== PC 37:2 ==

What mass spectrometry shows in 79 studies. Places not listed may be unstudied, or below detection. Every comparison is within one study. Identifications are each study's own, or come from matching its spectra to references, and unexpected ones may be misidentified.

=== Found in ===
* blood plasma (Homo sapiens)	13 studies
* blood serum (Homo sapiens)	7 studies
* liver (Mus musculus)	7 studies
* cerebral cortex (Mus musculus)	4 studies
* kidney (Mus musculus)	3 studies
* skeletal muscle (Mus musculus)	3 studies
* blood plasma (Mus musculus)	3 studies
* sciatic nerve (Mus musculus)	3 studies
* blood plasma (Rattus norvegicus)	3 studies
* Huh-7 Lok cells (Homo sapiens)	2 studies
* brain (Mus musculus)	2 studies
* basal ganglia (Mus musculus)	2 studies
* cerebellum (Mus musculus)	2 studies
* hippocampus (Mus musculus)	2 studies
* hypothalamus (Mus musculus)	2 studies
* medulla (Mus musculus)	2 studies
* midbrain (Mus musculus)	2 studies
* olfactory bulb (Mus musculus)	2 studies
* pons (Mus musculus)	2 studies
* thalamus (Mus musculus)	2 studies
* lung airways (Mus musculus)	2 studies
* blood serum (Mus musculus)	2 studies
* blood plasma (Bos taurus)	1 study
* uterine flush (Bos taurus)	1 study
* follicular fluid (Bos taurus)	1 study
* duodenum (Canis lupus familiaris)	1 study
* ileum (Canis lupus familiaris)	1 study
* colon (Canis lupus familiaris)	1 study
* rectum (Canis lupus familiaris)	1 study
* skeletal muscle (Danio rerio)	1 study
* head (Drosophila melanogaster)	1 study
* fruit (Fragaria x ananassa)	1 study
* MDA-MB-468 cells (Homo sapiens)	1 study
* SKOV3IP1 cells (Homo sapiens)	1 study
* urine (Homo sapiens)	1 study
* Huh7 cells (Homo sapiens)	1 study
* subcutaneous adipose tissue (Homo sapiens)	1 study
* skeletal muscle (Homo sapiens)	1 study
* muscle (Homo sapiens)	1 study
* breast milk (Homo sapiens)	1 study
* liver (Homo sapiens)	1 study
* prostate (Homo sapiens)	1 study
* 22Rv1 cells (Homo sapiens)	1 study
* HCT116 cells (Homo sapiens)	1 study
* umbilical cord blood plasma (Homo sapiens)	1 study
* cord blood plasma (Homo sapiens)	1 study
* A375 cells (Homo sapiens)	1 study
* MIA PaCa-2 cells (Homo sapiens)	1 study
* frontal cortex (Homo sapiens)	1 study
* blood (Homo sapiens)	1 study
* leaf (Lactuca sativa)	1 study
* fruit (Malus domestica)	1 study
* juvenile whole animal (Metacarcinus magister)	1 study
* C2C12 cells (Mus musculus)	1 study
* adrenal gland (Mus musculus)	1 study
* brown adipose tissue (Mus musculus)	1 study
* ear skin (Mus musculus)	1 study
* eye (Mus musculus)	1 study
* small intestine (Mus musculus)	1 study
* testis (Mus musculus)	1 study
* white adipose tissue (Mus musculus)	1 study
* cecal contents (Mus musculus)	1 study
* proximal small intestine (Mus musculus)	1 study
* distal small intestine (Mus musculus)	1 study
* gastric antrum (Mus musculus)	1 study
* gastric corpus (Mus musculus)	1 study
* retina (Mus musculus)	1 study
* dorsal root ganglion (Mus musculus)	1 study
* epididymal adipose tissue (Mus musculus)	1 study
* blood serum (Mus musculus with Toxoplasma gondii)	1 study
* heart (Mus musculus)	1 study
* lung (Mus musculus)	1 study
* mPDAC1 cells (Mus musculus)	1 study
* pancreatic cancer cells (Mus musculus)	1 study
* feces (Mus musculus)	1 study
* leaf (Ocimum basilicum)	1 study
* supraspinatus muscle (Rattus norvegicus)	1 study
* distal colon (Rattus norvegicus)	1 study
* blood serum (Rattus norvegicus)	1 study
* hippocampus (Rattus norvegicus)	1 study
* gastrocnemius muscle (Rattus norvegicus)	1 study
* heart (Rattus norvegicus)	1 study
* kidney (Rattus norvegicus)	1 study
* lung (Rattus norvegicus)	1 study
* liver (Rattus norvegicus)	1 study
* fruit (Solanum lycopersicum)	1 study

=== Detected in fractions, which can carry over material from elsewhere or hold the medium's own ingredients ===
* blood plasma, HDL (Homo sapiens)	1 study
* frontal cortex, extracellular vesicles (Homo sapiens)	1 study
* gastric antrum, isolated glands (Mus musculus)	1 study
* gastric corpus, isolated glands (Mus musculus)	1 study
* endothelial cells, extracellular vesicles (Mus musculus)	1 study
* gastrocnemius muscle, mitochondria (Rattus norvegicus)	1 study

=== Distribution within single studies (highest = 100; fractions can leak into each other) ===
* Mus musculus: medulla 100, pons 81, thalamus 78, cerebellum 76, down to hippocampus 26

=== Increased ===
* aged (112 weeks) vs young (8 weeks) [cerebral cortex of male C57BL/6J mice]: 1.8-fold (n=5)
* pSymB deletion vs wild type [intracellular metabolites of Sinorhizobium meliloti Rm2011 cells grown in M9 minimal medium with sucrose]: 2.3-fold (n=5)
* lipid-depleted vs lipid-replete serum, in RPMI [KrasG12D; Trp53-null mouse pancreatic ductal adenocarcinoma cells (mPDAC1) cultured in RPMI-1640]: 2.2-fold (n=3)
* arginine supplementation (1.149 mM) vs none, in TIFM with lipid-replete serum [KrasG12D; Trp53-null mouse pancreatic ductal adenocarcinoma cells (mPDAC1) cultured in TIFM supplemented with 1.149 mM arginine vs KrasG12D; Trp53-null mouse pancreatic ductal adenocarcinoma cells (mPDAC1) cultured in TIFM]: 1.9-fold (n=3)
* Fads2 knockout vs wild type [skeletal muscle of 8-10 week old male C57BL/6J mice]: 2.3-fold (n=3)
* GNB1 siRNA knockdown vs negative control siRNA [differentiated human subcutaneous adipocytes from cultured primary preadipocytes]: 1.5-fold (n=3)
* Fads2 knockout vs wild type [testis of 8-10 week old male C57BL/6J mice]: 4.4-fold (n=3)

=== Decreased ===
* db/db diabetic vs db/m control [blood plasma of mice]: 1.6-fold (n=5)
* Toxoplasma gondii infection (7 weeks) vs uninfected [serum of adult male C57BL/6 mice]: 1.5-fold (n=8)
* specific-pathogen-free microbiota vs germ-free [feces of adult C57BL/6 mice]: 1.9-fold (n=6)

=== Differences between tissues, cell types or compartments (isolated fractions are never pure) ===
* cerebellum vs cerebral cortex [brain regions of 92-week-old wild-type C57BL/6N mice]: 1.8-fold higher (n=16)
* cord blood vs first trimester maternal plasma [Homo sapiens]: 1.6-fold lower (n=44)